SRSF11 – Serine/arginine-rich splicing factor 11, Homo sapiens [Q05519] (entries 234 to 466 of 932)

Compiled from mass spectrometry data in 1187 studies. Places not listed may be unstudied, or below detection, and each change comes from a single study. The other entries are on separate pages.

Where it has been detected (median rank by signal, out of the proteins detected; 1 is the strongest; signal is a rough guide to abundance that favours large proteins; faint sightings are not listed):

- kidney organoids	rank 1100 of 3800 (2 studies, 1000 to 1300)
- SH-SY5Y cells	rank 1600 of 7100 (15 studies, middle half 1400 to 1900)
- MOLM-13 cells	rank 1300 of 4800 (4 studies, 770 to 1400)
- MelJuSo cells	rank 1300 of 5000 (2 studies, 690 to 2000)
- OVCAR-8 cells	rank 1400 of 6000 (3 studies, 1200 to 2700)
- mammary xenograft tumor (Homo sapiens with Mus musculus)	rank 1700 of 8100 (1 study)
- DLD-1 cells	rank 1200 of 3800 (9 studies, middle half 1000 to 1200)
- MDA-MB-436 cells	rank 760 of 1600 (1 study)
- patient-derived glioblastoma cells	rank 1200 of 4100 (1 study)
- fibroblasts	rank 1400 of 5700 (6 studies, 90 to 2100)
- SW48 cells	rank 1100 of 3400 (1 study)
- BT-20 cells	rank 1500 of 6000 (2 studies, 1300 to 1700)
- MUTZ-3 cells	rank 1200 of 4200 (1 study)
- CD4+CCR6+ T cells	rank 1300 of 5000 (1 study)
- MRC-5 cells (Homo sapiens with Simian adenovirus Y25 with Severe acute respiratory syndrome coronavirus 2)	rank 1500 of 5900 (1 study)
- OCI-AML2 cells	rank 1500 of 6100 (1 study)
- LNCaP cells	rank 1300 of 5000 (8 studies, middle half 1300 to 1600)
- OSU-CLL cells	rank 560 of 840 (1 study)
- T24 cells	rank 1300 of 4400 (4 studies, 950 to 3300)
- Calu-3 cells (Homo sapiens with Severe acute respiratory syndrome coronavirus 2)	rank 1600 of 7400 (4 studies, 1400 to 2600)
- EBC-1 cells	rank 1400 of 5000 (2 studies, 1200 to 1500)
- ovarian carcinoma	rank 1300 of 4400 (1 study)
- induced neurons	rank 1500 of 5900 (5 studies, 1100 to 3300)
- AMO-1 cells	rank 1200 of 3900 (2 studies, 760 to 1700)
- LS1034 cells	rank 1700 of 7900 (1 study)
- A375R cells	rank 1500 of 5600 (1 study)
- memory T cells	rank 1400 of 5500 (1 study)
- low-grade serous ovarian cancer cells	rank 1100 of 3400 (1 study)
- BE(2)-C cells	rank 1400 of 5400 (2 studies, 910 to 2000)
- iPSC-derived podocytes	rank 1100 of 3400 (1 study)
- acute myeloid leukemia cells	rank 1300 of 4300 (1 study)
- KG-1 cells	rank 1500 of 6000 (1 study)
- 293T cells	rank 1400 of 5400 (2 studies, 870 to 2000)
- brainstem organoids	rank 1100 of 3000 (1 study)
- A549 cells (Homo sapiens with Influenza A virus)	rank 1600 of 7100 (4 studies, 1500 to 2900)
- HepG2 cells	rank 1500 of 6000 (20 studies, middle half 1300 to 1800)
- Huh1 cells	rank 1500 of 5900 (2 studies, 780 to 2200)
- NBL-S cells	rank 1200 of 3900 (1 study)
- SNU-C5 cells	rank 1800 of 8000 (1 study)
- RC-K8 cells	rank 1700 of 7800 (1 study)
- K029A cells	rank 1600 of 6600 (1 study)
- Huh-7 Lunet cells	rank 1000 of 2700 (1 study)
- SKM-1 cells	rank 1500 of 6000 (1 study)
- B cells	rank 1400 of 4900 (2 studies, 570 to 2200)
- HCC1937 cells	rank 1300 of 4100 (1 study)
- HaCaT cells (Homo sapiens with Human alphaherpesvirus 1)	rank 1500 of 5800 (1 study)
- Ewing sarcoma cells	rank 1700 of 7300 (1 study)
- KGN cells	rank 1300 of 4100 (3 studies, 1000 to 1700)
- MM6 cells	rank 1600 of 5900 (1 study)
- fibroblasts (Homo sapiens with Human betaherpesvirus 5)	rank 1700 of 6900 (1 study)
- ECRF24 cells	rank 1200 of 3300 (1 study)
- lung microvascular endothelial cells	rank 1400 of 4600 (1 study)
- BEAS-2B cells	rank 1500 of 5100 (2 studies, 560 to 2400)
- iPSC-derived cardiomyocytes	rank 1600 of 6100 (6 studies, 820 to 1700)
- NCI-H1650 cells	rank 1200 of 3300 (1 study)
- astrocytes (Homo sapiens with Severe acute respiratory syndrome coronavirus 2)	rank 1500 of 5600 (1 study)
- OCI-AML3 cells	rank 1500 of 5100 (2 studies, 1400 to 1500)
- peripheral blood AML blasts	rank 1500 of 5500 (1 study)
- Huh7 xenograft tumor (Homo sapiens with Mus musculus)	rank 1400 of 4400 (1 study)
- SK-N-BE(2) cells	rank 1700 of 6600 (2 studies, 1300 to 2000)
- umbilical vein endothelial cells	rank 1500 of 5400 (5 studies, 710 to 2700)
- RKO cells	rank 1500 of 5200 (9 studies, middle half 1300 to 1900)
- umbilical cord blood	rank 970 of 2200 (1 study)
- MDA-MB-468 cells	rank 1600 of 5600 (5 studies, 1300 to 1700)
- iPSC-derived astrocytes	rank 1700 of 6800 (4 studies, 400 to 2300)
- cerebellar white matter	rank 620 of 890 (1 study)
- HUVEC	rank 1700 of 6500 (5 studies, 900 to 3000)
- SIG-M5 cells	rank 1600 of 5800 (1 study)
- iPSC-derived cortical neurons	rank 1600 of 5500 (2 studies, 840 to 2300)
- A549-ACE2 cells (Homo sapiens with Severe acute respiratory syndrome-related coronavirus)	rank 1600 of 5700 (1 study)
- RD cells	rank 1800 of 7700 (2 studies, 1800 to 1900)
- Kasumi-1 cells	rank 1500 of 5000 (2 studies)
- brain microvascular endothelial cells	rank 1500 of 4900 (5 studies, 770 to 1600)
- BPH1 cells	rank 840 of 1600 (1 study)
- iPSC-derived dopaminergic neurons	rank 2000 of 8800 (1 study)
- DKFZ-BT40 cells	rank 1600 of 5600 (1 study)
- PNT1A cells	rank 1600 of 5300 (1 study)
- A549-ACE2 cells (Homo sapiens with Severe acute respiratory syndrome coronavirus 2)	rank 1600 of 5700 (3 studies, 1200 to 3000)
- ovarian tumor	rank 1800 of 7300 (3 studies, 1100 to 1900)
- U-87 MG cells	rank 1800 of 7400 (3 studies, 1100 to 2200)
- Caki-1 cells	rank 1100 of 2800 (2 studies)
- induced hepatocytes	rank 1600 of 5900 (1 study)
- NCM460 cells	rank 790 of 1300 (1 study)
- HLE-B3 cells	rank 1500 of 4600 (1 study)
- placenta	rank 1100 of 2500 (1 study)
- colorectal adenoma	rank 1600 of 5200 (2 studies, 620 to 2500)
- astrocytes (Homo sapiens with Human immunodeficiency virus 1 with Severe acute respiratory syndrome coronavirus 2)	rank 1600 of 5600 (1 study)
- glioma stem cells	rank 1800 of 7000 (3 studies, 820 to 1800)
- Mast97 cells	rank 2000 of 8700 (1 study)
- HEK293T cells (Homo sapiens with Severe acute respiratory syndrome coronavirus 2)	rank 1600 of 5200 (1 study)
- HFFF-TERT fibroblasts (Homo sapiens with Human betaherpesvirus 5)	rank 1800 of 7000 (2 studies)
- lung adenocarcinoma cells	rank 1800 of 7100 (2 studies, 480 to 3200)
- hTERT RPE-1 cells	rank 1800 of 7100 (3 studies, 1200 to 2600)
- iPSC-derived neural cells	rank 2000 of 8300 (1 study)
- coronary artery endothelial cells	rank 1500 of 4700 (3 studies, 230 to 2100)
- MCF7 and T47D cells	rank 1900 of 7400 (1 study)
- RCC4 cells	rank 1700 of 6300 (1 study)
- chronic lymphocytic leukemia cells	rank 1400 of 3800 (3 studies, 1000 to 1800)
- ARPE-19 cells	rank 1800 of 6600 (2 studies, 1600 to 1900)
- cortical neurons	rank 1000 of 2200 (1 study)
- LNCaP-abl cells	rank 950 of 1900 (1 study)
- monocytes	rank 1400 of 3900 (1 study)
- pancreatic cancer cells	rank 1700 of 6300 (3 studies, 270 to 2300)
- SKOV3-IP1 cells	rank 1800 of 6300 (1 study)
- monocyte-derived macrophages	rank 1700 of 5700 (6 studies, 410 to 2700)
- peripheral blood mononuclear cells	rank 1700 of 5900 (5 studies, 1400 to 3600)
- placental villi	rank 1300 of 3200 (1 study)
- MCF10A cells	rank 1500 of 4500 (10 studies, middle half 1400 to 1600)
- Calu-3 cells	rank 1900 of 7400 (2 studies, 1300 to 2500)
- ME-1 cells	rank 1700 of 5800 (1 study)
- pluripotent stem cell-derived neurons	rank 1400 of 4100 (1 study)
- OMM2.5 cells	rank 1300 of 3400 (1 study)
- ChiPS4 cells	rank 1400 of 3900 (1 study)
- exocrine pancreas parenchyma	rank 1700 of 5900 (1 study)
- head and neck squamous cell carcinoma tumor	rank 2100 of 9200 (1 study)
- ACHN cells	rank 1300 of 3400 (1 study)
- neural stem cell spheroids	rank 1100 of 2600 (1 study)
- 293T cells (Homo sapiens with Severe acute respiratory syndrome coronavirus 2)	rank 2000 of 7600 (1 study)
- SK-N-SH cells (Homo sapiens with Japanese encephalitis virus)	rank 1300 of 3200 (1 study)
- MAST109 cells	rank 2100 of 8700 (1 study)
- dermal fibroblasts	rank 1700 of 5700 (9 studies, middle half 680 to 2300)
- pancreatic islets	rank 1600 of 5200 (2 studies, 1400 to 1900)
- WPMY-1 cells	rank 1200 of 3100 (1 study)
- KCNR cells	rank 2100 of 8700 (1 study)
- kidney tubular epithelial cells	rank 2200 of 9200 (1 study)
- BT-549 cells	rank 1700 of 5900 (4 studies, 1300 to 2100)
- RPE1 cells	rank 1400 of 3800 (4 studies, 1300 to 2200)
- Caco-2 cells	rank 1500 of 4500 (3 studies, 1200 to 2700)
- iPSC-derived midbrain progenitor cells	rank 1900 of 6700 (1 study)
- SaOS-2 cells	rank 1700 of 5400 (2 studies, 300 to 3100)
- PC-3 cells	rank 1900 of 6900 (7 studies, 630 to 2500)
- NCI-H838 cells	rank 1300 of 3100 (1 study)
- diffuse intrinsic pontine glioma cells	rank 1200 of 2600 (1 study)
- C1R cells	rank 1100 of 2200 (1 study)
- pancreatic stroma	rank 1700 of 5300 (1 study)
- HT-1080 cells	rank 1600 of 5000 (5 studies, 770 to 2100)
- THP-1 cells (Homo sapiens with Mycobacterium marinum)	rank 1300 of 3100 (1 study)
- HBEC3-KT cells	rank 1600 of 4600 (1 study)
- ERα-CALUX cells	rank 1600 of 4700 (1 study)
- LN-229 cells	rank 1200 of 2900 (1 study)
- H4 cells	rank 1700 of 5100 (1 study)
- breast tumor	rank 1500 of 4400 (6 studies, 620 to 2300)
- BT40 cells	rank 1600 of 4600 (1 study)
- Huh7 cells (Homo sapiens with Zika virus)	rank 990 of 1800 (1 study)
- bone marrow leukemic blasts	rank 1100 of 2200 (1 study)
- JHOC-5 cells	rank 1900 of 6900 (2 studies, 960 to 2900)
- frontal cortex	rank 1700 of 5300 (2 studies, 1200 to 2200)
- iPSC-derived astrocytes (Homo sapiens with JC polyomavirus)	rank 2000 of 7600 (1 study)
- CD34+ bone marrow cells	rank 1500 of 4100 (1 study)
- LNCaP AI cells	rank 1900 of 6700 (1 study)
- JJN-3 cells	rank 2200 of 8400 (1 study)
- U2OS cells	rank 1700 of 5000 (19 studies, middle half 1500 to 2000)
- A-498 cells	rank 1700 of 5300 (2 studies, 1300 to 2200)
- THP-1 macrophages	rank 1600 of 4800 (9 studies, middle half 1400 to 1800)
- THP-1 cells (Homo sapiens with Semliki Forest virus)	rank 1700 of 4900 (1 study)
- A431 cells	rank 1900 of 6200 (4 studies, 910 to 3300)
- N/TERT keratinocytes	rank 1600 of 4700 (1 study)
- RD cells (Homo sapiens with Enterovirus A71)	rank 1200 of 2600 (1 study)
- H1975 cells	rank 1300 of 3000 (1 study)
- pericytes	rank 1900 of 6500 (1 study)
- BT-474 cells	rank 1800 of 5800 (4 studies, 1200 to 2100)
- gastric cancer cell lines	rank 2100 of 7500 (1 study)
- brain organoids (Homo sapiens with Oropouche virus)	rank 1700 of 5200 (1 study)
- HFF-1 cells (Homo sapiens with Human betaherpesvirus 5)	rank 1700 of 5100 (1 study)
- air-liquid interface bronchial epithelial cultures (Homo sapiens with Rhinovirus C)	rank 1100 of 1900 (1 study)
- A1847 cells	rank 1600 of 4400 (1 study)
- SK-N-SH cells (Homo sapiens with West Nile virus)	rank 1400 of 3200 (1 study)
- A549-ACE2 cells	rank 1800 of 5700 (3 studies, 1200 to 3100)
- transplanted colon organoids	rank 1700 of 4700 (1 study)
- OE19 cells	rank 1400 of 3200 (1 study)
- A549 cells	rank 1900 of 6300 (27 studies, middle half 1500 to 2100)
- cardiac microtissue	rank 1400 of 3300 (1 study)
- H4 neuroglioma cells	rank 1400 of 3500 (1 study)
- skin organoid epidermis	rank 2100 of 7100 (1 study)
- SK-MEL-28 cells	rank 2000 of 7000 (2 studies, 1900 to 2200)
- Caki-2 cells	rank 1400 of 3300 (1 study)
- HPAF-II cells	rank 1300 of 2700 (3 studies, 1300 to 1600)
- HMy2.C1R cells	rank 2200 of 7700 (1 study)
- Huh7 cells (Homo sapiens with Severe acute respiratory syndrome coronavirus 2)	rank 1900 of 5900 (2 studies, 1600 to 2200)
- DKFZ-BT66 cells	rank 1900 of 5700 (1 study)
- SK-N-SH cells (Homo sapiens with Severe acute respiratory syndrome coronavirus 2)	rank 1700 of 4600 (1 study)
- OECM-1 cells	rank 2000 of 6700 (1 study)
- glioblastoma stem cells	rank 1300 of 2900 (2 studies, 1100 to 1500)
- HPNE cells	rank 1700 of 4900 (1 study)
- pluripotent stem cells	rank 1900 of 5600 (1 study)
- spleen	rank 1400 of 3200 (1 study)
- Huh7 cells (Homo sapiens with Dengue virus)	rank 1100 of 1800 (1 study)
- SK-OV-3 cells	rank 1500 of 3400 (6 studies, 580 to 2100)
- cancer cell lines	rank 2100 of 6900 (2 studies, 1200 to 3000)
- CD8+ T cells	rank 1300 of 2800 (2 studies, 1100 to 1600)
- fibroblasts (Homo sapiens with Murine respirovirus)	rank 2100 of 7300 (1 study)
- cancer-associated fibroblasts	rank 2000 of 6700 (2 studies, 1500 to 2500)
- HFFF-TERT fibroblasts (Homo sapiens with Vaccinia virus)	rank 2100 of 6900 (2 studies, 2000 to 2200)
- A431/CCKBR cells	rank 1500 of 3500 (1 study)
- MKN cells	rank 1200 of 2200 (1 study)
- trophectoderm stem cells	rank 1400 of 3000 (1 study)
- 143B cells	rank 1700 of 4500 (1 study)
- colon organoids	rank 1400 of 3300 (3 studies, 1000 to 1900)
- Caco-2 cells (Homo sapiens with Severe acute respiratory syndrome coronavirus 2)	rank 1800 of 5100 (4 studies, 1400 to 2600)
- iPSC-derived myoblasts	rank 1900 of 5700 (1 study)
- SK-BR-3 cells	rank 1900 of 5600 (3 studies, 900 to 2400)
- T cells	rank 1600 of 3900 (6 studies, 1000 to 2300)
- HSMM-C3 cells	rank 1600 of 4100 (1 study)
- HaCaT cells	rank 1600 of 3900 (7 studies, 970 to 1900)
- mesenchymal stem cells	rank 1700 of 4800 (4 studies, 1200 to 2200)
- gastric tumor tissue immune cells	rank 1000 of 1600 (1 study)
- 1411H cells	rank 1200 of 2100 (1 study)
- MCF-7 cells	rank 1700 of 4600 (31 studies, middle half 1100 to 2100)
- NCI-H1568 cells	rank 2100 of 7200 (1 study)
- SK-N-SH cells	rank 1500 of 3300 (1 study)
- Hs 578T cells	rank 1900 of 5600 (2 studies, 1800 to 2000)
- U251 cells	rank 1900 of 5400 (3 studies, 1600 to 2400)
- iPS cells	rank 1600 of 3800 (4 studies, 1400 to 1800)
- astrocytes	rank 1600 of 4000 (3 studies, 1500 to 1700)
- dental pulp stem cells	rank 1700 of 4400 (1 study)
- skin	rank 1800 of 5000 (4 studies, 1300 to 2700)
- amniotic fluid cells	rank 1300 of 2700 (1 study)
- synovial fibroblasts	rank 1600 of 4100 (2 studies, 960 to 2300)
- HFF-1 cells	rank 1900 of 5400 (3 studies, 1600 to 1900)
- colorectal tumor	rank 2000 of 6100 (3 studies, 1300 to 2700)
- AGS cells	rank 1900 of 5300 (3 studies, 1500 to 2000)
- pheochromocytoma cells	rank 1500 of 3600 (1 study)
- iPSC-derived microglia	rank 2100 of 6500 (3 studies, 1900 to 2700)
- blastocyst	rank 1900 of 5800 (1 study)
- SF188 cells	rank 1300 of 2800 (1 study)
- pancreatic duct-like organoids	rank 1800 of 5000 (2 studies)
- prostate cancer organoids	rank 2200 of 7100 (1 study)
- testis	rank 2000 of 5700 (1 study)
- bronchial epithelial cells (Homo sapiens with Severe acute respiratory syndrome-related coronavirus)	rank 1900 of 5400 (1 study)
- AsPC-1 cells	rank 1900 of 5300 (2 studies, 1800 to 2000)
- embryoid bodies	rank 2200 of 7200 (1 study)
- HPDE cells	rank 1300 of 2500 (1 study)
- organotypic epidermis	rank 2100 of 6700 (1 study)